Title: PC 16:1_20:2

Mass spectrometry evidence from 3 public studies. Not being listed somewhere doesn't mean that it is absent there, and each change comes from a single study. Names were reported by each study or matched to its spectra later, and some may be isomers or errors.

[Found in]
HT-29 spheroids (Homo sapiens): 1 study

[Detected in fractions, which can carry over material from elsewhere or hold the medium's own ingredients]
skeletal muscle, mitochondria (Mus musculus): 1 study

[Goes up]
human HCT 116 colorectal cancer spheroids; cerulenin (IC50, 48 h) vs control: 1.9x (n=5)
urine of adult human donors; diabetic kidney disease vs healthy control: 3.6x (n=15)

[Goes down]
urine of adult human donors; Alport syndrome vs diabetic kidney disease: 2.6x (n=15)